## Homo sapiens ZNF608 (Zinc finger protein 608)

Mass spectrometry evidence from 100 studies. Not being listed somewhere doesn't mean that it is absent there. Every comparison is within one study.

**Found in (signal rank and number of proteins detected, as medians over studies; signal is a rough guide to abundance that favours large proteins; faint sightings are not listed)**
* NALM-6 cells: no. 1200 of 8100 (1 study)
* iPSC-derived neuronal cells: no. 2600 of 7600 (1 study)
* iPSC-derived retinal pigment epithelium: no. 2800 of 7600 (1 study)
* D283 Med cells: no. 3400 of 9600 (1 study)
* embryonic stem cells: no. 3500 of 9300 (2 studies, 3000 to 4000)
* U2OS cells: no. 3500 of 8700 (3 studies, 2200 to 6800)
* iPSC-derived cardiomyocytes: no. 4100 of 11000 (1 study)
* cerebral organoids: no. 3300 of 6800 (2 studies, 2300 to 4300)
* iPSC-derived midbrain progenitor cells: no. 3300 of 6700 (1 study)
* OV81.2 cells: no. 3500 of 7200 (1 study)
* embryoid bodies: no. 4100 of 9500 (1 study)
* neural progenitor cells: no. 3700 of 7300 (3 studies, 3700 to 4900)
* neurons: no. 3400 of 5800 (1 study)
* iPSC-derived neural cells: no. 4200 of 8300 (1 study)
* SK-N-BE(2) cells: no. 3600 of 6000 (1 study)
* EBC-1 cells: no. 4000 of 7100 (1 study)
* double-positive cells: no. 3600 of 5800 (1 study)
* MDA-MB-231 cells: no. 4600 of 9400 (1 study)
* iPSC-derived neurons: no. 4200 of 7500 (2 studies, 3900 to 4400)
* SH-SY5Y cells: no. 4800 of 9400 (3 studies, 4800 to 5500)
* OVCAR-3 cells: no. 4500 of 7300 (1 study)
* glioblastoma cells: no. 4400 of 7200 (1 study)
* ARPE-19 cells: no. 4800 of 8300 (1 study)
* THP-1 cells: no. 4400 of 7100 (1 study)
* hESC-derived organoids: no. 4500 of 7200 (1 study)
* K029A cells: no. 4300 of 6600 (1 study)
* foreskin fibroblasts: no. 5000 of 9000 (1 study)
* renal proximal tubular epithelial cells: no. 4700 of 7500 (1 study)
* induced pluripotent stem cells: no. 4900 of 7900 (6 studies, 4600 to 5600)
* renal proximal tubular epithelial cells (Homo sapiens with BK polyomavirus): no. 4800 of 7500 (1 study)
* SW620 cells: no. 4700 of 7200 (1 study)
* OCI-Ly1 cells: no. 5000 of 7900 (1 study)
* MDA-MB-468 cells: no. 5900 of 11000 (1 study)
* HEK293 cells: no. 5400 of 9000 (2 studies, 4500 to 6400)
* LS1034 cells: no. 5300 of 7900 (1 study)
* MD55A3 cells: no. 5200 of 7700 (1 study)
* induced neurons: no. 5200 of 7600 (3 studies, 4100 to 6000)
* HepG2 cells: no. 5400 of 7800 (1 study)
* 1321N1 cells: no. 6600 of 11000 (1 study)
* LS180 cells: no. 6900 of 11000 (1 study)

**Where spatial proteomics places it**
* nucleus: U2OS cells, NCI-H1975 cells, NCI-H2009 cells, NCI-H727 cells, Flp-In 293 cells, iNeurons

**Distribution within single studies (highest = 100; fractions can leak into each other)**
* HCC1569 cells 100, HCC1187 cells 62, HCC70 cells 51, HCC1937 cells 21, down to MCF7 cells 14
* CAL-51 cells 100, MDA-MB-157 cells 69, HCC1143 cells 45, T47D cells 45, down to MCF7 cells 33
* MDA-MB-468 cells 100, SUM185PE cells 58, HCC1599 cells 53, HCC1937 cells 53, down to MDA-MB-453 cells 38
* embryoid bodies 100, embryonic stem cells 72, foreskin fibroblasts 47
* REH cells 100, NALL-1 cells 78, RCH-ACV cells 77, MHH-CALL-3 cells 70, down to MOLT-16 cells 6
* fractions of neural stem cells: nucleus 100, whole 36, cytosol 29

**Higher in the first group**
* human A375 melanoma cells | vemurafenib (24 h) vs untreated | 1.7-fold (n=3)
* primary B cells isolated from human peripheral blood and cultured | EBV infection (2 days) vs uninfected | 2.3-fold (n=3)
* primary B cells isolated from human peripheral blood and cultured | EBV infection (4 days) vs uninfected | 1.9-fold (n=3)
* primary B cells isolated from human peripheral blood and cultured | EBV infection (7 days) vs uninfected | 2.3-fold (n=3)
* primary B cells isolated from human peripheral blood and cultured | EBV infection (14 days) vs uninfected | 2.4-fold (n=3)
* primary B cells isolated from human peripheral blood and cultured | EBV infection (28 days) vs uninfected | 2.1-fold (n=3)
* embryoid bodies differentiated from human H9 embryonic stem cells vs human H9 embryonic stem cells | embryoid body differentiation vs undifferentiated stem cells | 1.4-fold (n=3)
* patient-derived GNS166 glioma stem cells cultured as adherent neural stem cell cultures | 5 µM FRB44 vs untreated | 2.7-fold (n=4)
* patient-derived GNS166 glioma stem cells cultured as adherent neural stem cell cultures | 5 µM FRB56 vs untreated | 3-fold (n=4)
* human HEK293T cells | chronic heat stress 39 °C for 4 days vs 37 °C, wild type | 2.2-fold (n=3)
* human HEK293T cells | chronic heat stress 39 °C for 1 day vs 37 °C, Hsp90α knockout | 2.1-fold (n=3)
* human HEK293T cells | chronic heat stress 39 °C for 4 days vs 37 °C, Hsp90α knockout | 3.7-fold (n=3)
* human HEK293T cells | chronic heat stress 39 °C for 4 days vs 37 °C, Hsp90β knockout | 2.4-fold (n=3)
* H9 human embryonic stem cells differentiating into induced neurons by NGN2 induction | day 2 vs day 0 of neuronal differentiation | 1.3-fold (n=2)
* H9 human embryonic stem cells differentiating into induced neurons by NGN2 induction | day 4 vs day 0 of neuronal differentiation | 1.6-fold (n=2)
* H9 human embryonic stem cells differentiating into induced neurons by NGN2 induction | day 6 vs day 0 of neuronal differentiation | 1.6-fold (n=2)
* human iPSC-derived cells carrying doxycycline-inducible NGN2, cultured feeder-free | day 7 of neuronal induction vs undifferentiated iPSCs | 2.6-fold (n=3)
* human iPSC-derived cells carrying doxycycline-inducible NGN2, cultured feeder-free | day 14 of neuronal induction vs undifferentiated iPSCs | 2.2-fold (n=3)
* human KOLF2.1J iPSCs differentiated into neurons in culture | day 3 of neuronal differentiation vs undifferentiated iPSCs | 1.6-fold (n=5)
* human KOLF2.1J iPSCs differentiated into neurons in culture | day 14 of neuronal differentiation vs undifferentiated iPSCs | 1.6-fold (n=5)
* human KOLF2.1J iPSCs differentiated into neurons in culture | day 21 of neuronal differentiation vs undifferentiated iPSCs | 2.8-fold (n=5)
* human KOLF2.1J iPSCs differentiated into neurons in culture | day 28 of neuronal differentiation vs undifferentiated iPSCs | 3-fold (n=5)
* human NGN3-inducible iPSC-derived neurons (NGN3m line) differentiated in culture | day 1 vs day 0 of doxycycline-induced NGN3 differentiation | 1.8-fold (n=3)
* human NGN3-inducible iPSC-derived neurons (NGN3m line) differentiated in culture | day 3 vs day 0 of doxycycline-induced NGN3 differentiation | 1.9-fold (n=3)
* human NGN3-inducible iPSC-derived neurons (NGN3m line) differentiated in culture | day 5 vs day 0 of doxycycline-induced NGN3 differentiation | 2.2-fold (n=3)
* human Ff-I01 iPSCs differentiated into hepatocyte-like cells in 2D culture | day 4 of differentiation vs day 0 iPSCs | 2.7-fold (n=2)
* human Ff-I01 iPSCs differentiated into hepatocyte-like cells in 2D culture | day 7 of differentiation vs day 0 iPSCs | 2.7-fold (n=3)
* human K029A melanoma cells | pitavastatin (24 h) vs DMSO, in BRAF-inhibitor resistant cells | 1.5-fold (n=3)
* hSYN1::dTomato-positive cells FACS-sorted from telencephalic organoids grown from human H9 dual reporter stem cells | day 120 vs day 40 in hSYN1::dTomato+ neurons | 1.7-fold (n=3)
* human ReNcell neural stem cells differentiated into neurons | day 3 vs day 0 of neuronal induction, 2D culture | 1.6-fold (n=2)
* human ReNcell neural stem cells differentiated into neurons | day 3 vs day 0 of neuronal induction, 3D culture | 1.8-fold (n=2)
* human ReNcell neural stem cells differentiated into neurons | day 8 vs day 0 of neuronal induction, 3D culture | 1.9-fold (n=2)
* human ReNcell neural stem cells differentiated into neurons | day 18 vs day 0 of neuronal induction, 3D culture | 1.7-fold (n=2)
* human SH-SY5Y neuroblastoma cells | differentiated vs undifferentiated, wild type | quantified only in Diff WT (n=3)

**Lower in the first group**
* human A375 melanoma cells | riboflavin-deficient vs 1 µM riboflavin medium, 144 h | 1.8-fold (n=5)
* differentiated polarized monolayers of human ARPE-19 cells | LPS (24 h) vs untreated | 1.4-fold (n=3)
* CT5-3hTERT cancer-associated fibroblast spheroids | everolimus vs DMSO | 3.9-fold (n=3)
* cultured human cells (FamB set) | Torin plus CK2 inhibitor vs Torin alone | 1.6-fold (n=4)
* human HEK293 wild-type cells | hypoxia (1% O2, 1 week) vs normoxia (21% O2) | 2-fold (n=3)
* human HEK293T cells | MLN4924 vs DMSO in complete medium | 1.7-fold (n=4)
* proliferative early-passage human IMR90 lung fibroblasts | serum starvation (0.01% FBS, 1 day) vs complete medium | 2.3-fold (n=3)
* induced hepatocytes differentiated from human iPSCs in culture vs human induced pluripotent stem cells | induced hepatocytes vs iPSCs, both control | quantified only in iPSC control (n=5)
* human induced pluripotent stem cells differentiated into keratinocytes in culture | day 17 of differentiation vs day 0 | 4.5-fold (n=5)
* human Ff-I01 iPSCs differentiated into hepatocyte-like cells in 2D culture | day 13 of differentiation vs day 0 iPSCs | 1.4-fold (n=3)
* human Ff-I01 iPSCs differentiated into hepatocyte-like cells in 2D culture | day 17 of differentiation vs day 0 iPSCs | 2.6-fold (n=2)
* human Ff-I01 iPSCs differentiated into hepatocyte-like cells in 2D culture | day 21 of differentiation vs day 0 iPSCs | 2.9-fold (n=3)
* human K029A melanoma cells | chronic BRAF-inhibitor resistant vs parental, both DMSO-treated | 1.8-fold (n=3)
* human K029A melanoma cells | pitavastatin plus GGPP vs pitavastatin alone, in BRAF-inhibitor resistant cells | 1.4-fold (n=3)
* human MCF7 breast cancer cells | long-term estrogen-deprived (LTED) vs parental, both serum-starved and unstimulated | quantified only in parental 0 min (n=3)
* human MDA-MB-231 breast cancer cells | WEHI-092 (6 h) vs DMSO | 1.7-fold (n=5)
* human NCI-H660 cells | compound T (48 h) vs DMSO | quantified only in H660 DMSO (n=3)
* human OMM2.5 uveal melanoma cells expressing Cas9 with a doxycycline-inducible CDS2 sgRNA | doxycycline-induced CDS2 knockout vs DMSO vehicle | 1.4-fold (n=3)
* pancreatic cells differentiated in vitro from human embryonic stem cell line HUES8 | day 59 duct-like organoids vs day 13 pancreatic progenitors | 1.5-fold (n=3)
* human ReNcell neural stem cells differentiated into neurons | day 18 vs day 0 of neuronal induction, 2D culture | 1.3-fold (n=2)
* human SH-SY5Y neuroblastoma cells | differentiation for 10 days vs undifferentiated, wild type | 2.5-fold (n=3)
* human SU-DHL-6 diffuse large B cell lymphoma cells | DOT1L inhibitor plus EZH2 inhibitor vs DMSO | 1.5-fold (n=4)
* human SW620 colorectal adenocarcinoma cells vs human SW480 colorectal adenocarcinoma cells | SW620 vs SW480 cells | 2.1-fold (n=3)
* human U251 glioblastoma cells under continuous temozolomide treatment | temozolomide for 6 days vs untreated | 1.6-fold (n=5)
* human U2OS osteosarcoma cells | Nutlin-3a (24 h) vs DMSO, in parental cells | 1.5-fold (n=10)
* human U2OS osteosarcoma cells | Nutlin-3a (24 h) vs DMSO, in RFX7 knock-out cells | 1.8-fold (n=10)
* chromatin fraction of human U2OS cells | H2O2 (60 min) vs untreated | 2-fold (n=4)

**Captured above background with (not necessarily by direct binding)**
* streptavidin BioID pull-downs from human HEK293 T-REx Flp-In cells | BirA*-ALKBH5 pull-down vs BirA* alone | quantified only in ALKBH5 bait (n=3)
* streptavidin BioID pull-downs from human HEK293 T-REx Flp-In cells | BirA*-CAPAM pull-down vs BirA* alone | 5-fold (n=3)
* streptavidin BioID pull-downs from human HEK293 T-REx Flp-In cells | BirA*-CAPAM pull-down vs NLS-BirA* | 4.3-fold (n=3)
* anti-FLAG pull-downs from human HAP1 cells | HDAC1-FLAG pull-down vs control pull-down | quantified only in HDAC1-FLAG (n=3)
* streptavidin pull-downs of biotinylated proteins from human HEK293 (Flp-In T-REx) cells expressing PSMA4-miniTurbo vs streptavidin pull-downs of biotinylated proteins from human HEK293 (Flp-In T-REx) cells expressing miniTurbo alone | PSMA4-miniTurbo pull-down vs miniTurbo-only control pull-down, both untreated | 2.6-fold (n=4)
* tandem affinity purifications from human HEK Flp-In cells | INTS13 C-terminal deletion pull-down vs GFP control, normal growth | quantified only in INTS13 normal (n=4)
* tandem affinity purifications from human HEK Flp-In cells | INTS13 C-terminal deletion pull-down vs GFP control, glucose starvation | 1100-fold (n=4)
* tandem affinity purifications from human HEK Flp-In cells | INTS13 C-terminal deletion pull-down vs GFP control, EGF stimulation | 90-fold (n=4)
* tandem affinity purifications from human HEK Flp-In cells | INTS13 C-terminal deletion pull-down vs GFP control, heat stress | 100-fold (n=4)
* anti-GFP pull-downs from human HEK293 cells | GFP-NRBP1 pull-down vs wild-type cells (no GFP), untreated | 2.2-fold (n=5, technical repeats)
* streptavidin pull-downs from human HEK293T cells transiently expressing BirA* fusion proteins | HDAC1-BirA* pull-down vs BirA*-NLS | 22-fold (n=3)
* streptavidin pull-downs from human HEK293T cells transiently expressing BirA* fusion proteins | BirA*-CoREST1 pull-down vs BirA*-NLS | 6.1-fold (n=3)
* streptavidin pull-downs of biotinylated proteins from human HEK293T cells expressing miniTurbo fusions | ZNF746 miniTurbo pull-down (DMSO) vs NLS-miniTurbo control | quantified only in ZNF746 DMSO (n=3)
* streptavidin pull-downs of biotinylated proteins from human MRC-5/hTERT lung fibroblasts expressing TurboID fusions | IRF9-TurboID vs TurboID-GFP, both with IFN-α2 for 20 min | quantified only in IRF9 20 min (n=3)
* anti-EVI1 immunoprecipitates from nuclear lysates of human MUTZ3 cells vs IgG control immunoprecipitates from nuclear lysates of human MUTZ3 cells | EVI1 IP vs IgG IP, in 4x PLASS control cells | quantified only in EVI1 IP PLASS (n=3)
* anti-EVI1 immunoprecipitates from nuclear lysates of human MUTZ3 cells vs IgG control immunoprecipitates from nuclear lysates of human MUTZ3 cells | EVI1 IP vs IgG IP, in 4x PLDLS cells | quantified only in EVI1 IP PLDLS (n=3)
* streptavidin pull-downs from human U2OS cell lines stably expressing TurboID constructs | TurboID-PML wild type vs TurboID alone | quantified only in PML WT (n=3)
* streptavidin pull-downs from human U2OS cell lines stably expressing TurboID constructs | TurboID-PML 3MAS mutant vs TurboID alone | quantified only in PML 3MAS (n=3)
* streptavidin pull-downs from human U2OS cell lines stably expressing TurboID constructs | TurboID-PML wild type vs TurboID alone, both with arsenic trioxide | quantified only in PML WT ATO (n=3)
* streptavidin pull-downs from human U2OS cells expressing myc-BirA* constructs | myc-BirA*-TLE1 proximity labelling vs myc-BirA* alone | quantified only in TLE1 bait (n=2)
* streptavidin pull-downs from human U2OS cells expressing myc-BirA* constructs | myc-BirA*-TLE3 proximity labelling vs myc-BirA* alone | quantified only in TLE3 bait (n=2)

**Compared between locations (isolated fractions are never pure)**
* Homo sapiens | foreskin fibroblasts vs H9 embryonic stem cells | 1.5-fold lower (n=3)
* Homo sapiens | foreskin fibroblasts vs HS980 embryonic stem cells | 1.6-fold lower (n=3)
* human neural stem cells | nucleus vs whole cell input | 2.7-fold higher (n=4)
* human neural stem cells | nucleus vs cytosol | 3.5-fold higher (n=4)
* Homo sapiens | hSYN1::dTomato+ neurons vs SOX2::EGFP+ progenitors at day 120 | 1.9-fold higher (n=3)

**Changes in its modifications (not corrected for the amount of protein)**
* K1168 acetylation (Q9ULD9): human HAP1 cells | MS-275 (3 µM, 6 h) vs untreated | 1.5-fold higher (n=3)
* K1168 acetylation (Q9ULD9): human HAP1 cells | MS-275 (3 µM, 24 h) vs untreated | 3.4-fold higher (n=3)
* K1168 acetylation (Q9ULD9): human HAP1 cells | HDAC3 knockout with catalytically inactive HDAC3 vs wild type | 1.9-fold higher (n=3)
* K727 acetylation (Q9ULD9): human HAP1 cells | MS-275 (3 µM, 6 h) vs untreated | 1.4-fold higher (n=3)
* K727 acetylation (Q9ULD9): human HAP1 cells | MS-275 (3 µM, 24 h) vs untreated | 5.7-fold higher (n=3)
* K727 acetylation (Q9ULD9): human HAP1 cells | HDAC3 knockout with catalytically inactive HDAC3 vs wild type | 2.2-fold higher (n=3)
* S1098 phosphorylation (Q9ULD9): human DLD-1 cells | 10% serum (10 min) vs untreated | 18-fold higher (n=4)
* S1305 phosphorylation (Q9ULD9): human RPE1 epithelial cells | DYRK1B-SFB overexpression (doxycycline, 36 h) vs DYRK1B control line | 1.4-fold higher (n=2)
* S1402 phosphorylation (Q9ULD9): human pluripotent stem cells differentiating into cerebral organoids | 4 days vs 0 min of differentiation | 1.4-fold higher (n=4)
* S1402 phosphorylation (Q9ULD9): human pluripotent stem cells differentiating into cerebral organoids | 8 days vs 0 min of differentiation | 1.3-fold higher (n=4)
* S1430 phosphorylation (Q9ULD9): human NCI-H358 lung cancer cells | MRTX1257 (24 h) vs DMSO | 2.1-fold higher (n=4)
* S1430 phosphorylation (Q9ULD9): human NCI-H358 lung cancer cells | MRTX1257 (72 h) vs DMSO | 1.8-fold higher (n=4)
* S1430 phosphorylation (Q9ULD9): human pluripotent stem cells differentiating into cerebral organoids | 4 days vs 0 min of differentiation | 1.6-fold higher (n=4)
* S1430 phosphorylation (Q9ULD9): human pluripotent stem cells differentiating into cerebral organoids | 8 days vs 0 min of differentiation | 1.3-fold higher (n=4)
* S1430 phosphorylation (Q9ULD9): human SW837 colorectal cancer cells | MRTX1257 (24 h) vs DMSO | 1.4-fold higher (n=4)
* S1453 phosphorylation (Q9ULD9): human 5637 bladder cancer cells | hypoxia and glucose deprivation vs normoxia and glucose-replete | 2-fold lower (n=3)
* S1453 phosphorylation (Q9ULD9): human BL-2 Burkitt lymphoma cells | 30 min anti-IgM stimulation vs unstimulated, both with DMSO solvent | 1.6-fold lower (n=2)
* S1453 phosphorylation (Q9ULD9): human NCI-H358 lung cancer cells | MRTX1257 (24 h) vs DMSO | 1.9-fold higher (n=4)
* S1453 phosphorylation (Q9ULD9): human NCI-H358 lung cancer cells | MRTX1257 (72 h) vs DMSO | 1.7-fold higher (n=4)
* S1453 phosphorylation (Q9ULD9): human HaCaT cells | 10% serum (10 min) vs untreated | 13-fold lower (n=4)
* S1453 phosphorylation (Q9ULD9): human HCT116 cells | Salmonella infection for 2 h vs 30 min | 1.6-fold higher (n=3)
* S1453 phosphorylation (Q9ULD9): human MCF7 breast cancer cells | long-term estrogen-deprived (LTED) vs parental, both serum-starved and unstimulated | 9.3-fold lower (n=3)
* S1453 phosphorylation (Q9ULD9): human MCF7 breast cancer cells | tamoxifen-resistant (TAMR) vs parental, both serum-starved and unstimulated | 8-fold lower (n=3)
* S1453 phosphorylation (Q9ULD9): human MIA PaCa-2 pancreatic cancer cells | MRTX1257 (24 h) vs DMSO | 1.4-fold higher (n=4)
* S1453 phosphorylation (Q9ULD9): human pluripotent stem cells differentiating into cerebral organoids | 4 days vs 0 min of differentiation | 1.6-fold higher (n=4)
* S1453 phosphorylation (Q9ULD9): human pluripotent stem cells differentiating into cerebral organoids | 8 days vs 0 min of differentiation | 1.5-fold higher (n=4)
* S421 phosphorylation (Q9ULD9): human MCF7 breast cancer cells | tamoxifen-resistant (TAMR) vs parental, both serum-starved and unstimulated | 4.9-fold lower (n=3)
* S421 phosphorylation (Q9ULD9): human SW-480 colorectal adenocarcinoma cells | LB-100 (4 µM, 12 h) vs untreated | 1.5-fold lower (n=4)
* S440 phosphorylation (Q9ULD9): human BL-2 Burkitt lymphoma cells | 30 min anti-IgM stimulation vs unstimulated, both with DMSO solvent | 1.5-fold higher (n=2)
* S440 phosphorylation (Q9ULD9): human cardiac myocytes (HCM) in culture | 10% serum (10 min) vs untreated | 8.6-fold higher (n=4)
* S440 phosphorylation (Q9ULD9): human DLD-1 cells | 10% serum (10 min) vs untreated | 1.7-fold higher (n=4)
* S473 phosphorylation (Q9ULD9): human BL-2 Burkitt lymphoma cells | 30 min anti-IgM stimulation vs unstimulated, both with DMSO solvent | 1.6-fold higher (n=2)
* S473 phosphorylation (Q9ULD9): human PANC-1 pancreatic carcinoma cells | vvDD-IL2 vaccinia virus infection vs mock | 1.6-fold higher (n=4)
* S477 phosphorylation (Q9ULD9): human PANC-1 pancreatic carcinoma cells | vvDD-IL2 vaccinia virus infection vs mock | 1.7-fold higher (n=4)
* S493 phosphorylation (Q9ULD9): human pluripotent stem cells differentiating into cerebral organoids | 4 days vs 0 min of differentiation | 1.4-fold higher (n=4)
* S495 phosphorylation (Q9ULD9): human pluripotent stem cells differentiating into cerebral organoids | 4 days vs 0 min of differentiation | 1.3-fold higher (n=4)
* S627 phosphorylation (Q9ULD9): human 5637 bladder cancer cells | hypoxia and glucose deprivation vs normoxia and glucose-replete | 1.8-fold lower (n=3)
* S627 phosphorylation (Q9ULD9): human 59M ovarian cancer cells | CT45 siRNA vs control siRNA, untreated | 3-fold lower (n=4)
* S627 phosphorylation (Q9ULD9): human 59M ovarian cancer cells | CT45 siRNA vs control siRNA, carboplatin | 1.8-fold lower (n=4)
* S627 phosphorylation (Q9ULD9): human NCI-H358 lung cancer cells | MRTX1257 (24 h) vs DMSO | 2.3-fold higher (n=4)
* S627 phosphorylation (Q9ULD9): human NCI-H358 lung cancer cells | MRTX1257 (72 h) vs DMSO | 1.7-fold higher (n=4)
* S627 phosphorylation (Q9ULD9): human pluripotent stem cells differentiating into cerebral organoids | 4 days vs 0 min of differentiation | 2.1-fold higher (n=4)
* S627 phosphorylation (Q9ULD9): human pluripotent stem cells differentiating into cerebral organoids | 8 days vs 0 min of differentiation | 1.6-fold higher (n=4)
* S627 phosphorylation (Q9ULD9): human SW-480 colorectal adenocarcinoma cells | LB-100 (4 µM, 12 h) vs untreated | 2.2-fold lower (n=4)
* S782 phosphorylation (Q9ULD9): human OVCAR5 ovarian cancer cells | cisplatin for 24 h vs untreated, V5 control cells | 2.3-fold higher (n=4)
* S895 phosphorylation (Q9ULD9): human BL-2 Burkitt lymphoma cells | 30 min anti-IgM stimulation vs unstimulated, both with DMSO solvent | 1.5-fold lower (n=2)
* S895 phosphorylation (Q9ULD9): human HaCaT cells | 10% serum (10 min) vs untreated | 2.1-fold lower (n=4)
* S964 phosphorylation (Q9ULD9): human 59M ovarian cancer cells | CT45 siRNA vs control siRNA, untreated | 2.3-fold lower (n=4)
* S964 phosphorylation (Q9ULD9): human NCI-H358 lung cancer cells | MRTX1257 (24 h) vs DMSO | 1.7-fold higher (n=4)
* S964 phosphorylation (Q9ULD9): human MCF7 breast cancer cells | long-term estrogen-deprived (LTED) vs parental, both serum-starved and unstimulated | 6.4-fold lower (n=3)
* S964 phosphorylation (Q9ULD9): human MCF7 breast cancer cells | tamoxifen-resistant (TAMR) vs parental, both serum-starved and unstimulated | 8.6-fold lower (n=3)
* S964 phosphorylation (Q9ULD9): human OVCAR5 ovarian cancer cells | cisplatin for 24 h vs untreated, V5-CT45 cells | 1.6-fold lower (n=4)
* S964 phosphorylation (Q9ULD9): human RPE1 epithelial cells | DYRK1B-SFB overexpression (doxycycline, 36 h) vs DYRK1B control line | 1.5-fold higher (n=2)
* S964 phosphorylation (Q9ULD9): human pluripotent stem cells differentiating into cerebral organoids | 4 days vs 0 min of differentiation | 1.7-fold higher (n=4)
* S964 phosphorylation (Q9ULD9): human pluripotent stem cells differentiating into cerebral organoids | 8 days vs 0 min of differentiation | 1.4-fold higher (n=4)
* S964 phosphorylation (Q9ULD9): human SW-480 colorectal adenocarcinoma cells | LB-100 (4 µM, 12 h) vs untreated | 2-fold lower (n=4)
* T1159 phosphorylation (Q9ULD9): human BL-2 Burkitt lymphoma cells | 30 min anti-IgM stimulation vs unstimulated, both with DMSO solvent | 1.8-fold lower (n=2)
* T1159 phosphorylation (Q9ULD9): human NCI-H358 lung cancer cells | MRTX1257 (24 h) vs DMSO | 1.7-fold higher (n=4)
* T1159 phosphorylation (Q9ULD9): human NCI-H358 lung cancer cells | MRTX1257 (72 h) vs DMSO | 1.5-fold higher (n=4)
* T1159 phosphorylation (Q9ULD9): human pluripotent stem cells differentiating into cerebral organoids | 4 days vs 0 min of differentiation | 1.7-fold higher (n=4)
* T1159 phosphorylation (Q9ULD9): human pluripotent stem cells differentiating into cerebral organoids | 8 days vs 0 min of differentiation | 1.6-fold higher (n=4)
* T636 phosphorylation (Q9ULD9): human OVCAR5 ovarian cancer cells | cisplatin for 24 h vs untreated, V5 control cells | 2.3-fold higher (n=4)
* T636 phosphorylation (Q9ULD9): human OVCAR5 ovarian cancer cells | cisplatin for 24 h vs untreated, V5-CT45 cells | 3.3-fold higher (n=4)
* Y1088 tyrosine phosphorylation (Q9ULD9): human DOHH2 B-cell lymphoma cells | CSK inhibitor (15 min) vs DMSO | 1.7-fold lower (n=3)
* Y1088 tyrosine phosphorylation (Q9ULD9): human DOHH2 B-cell lymphoma cells | CSK inhibitor (120 min) vs DMSO | 2.4-fold lower (n=3)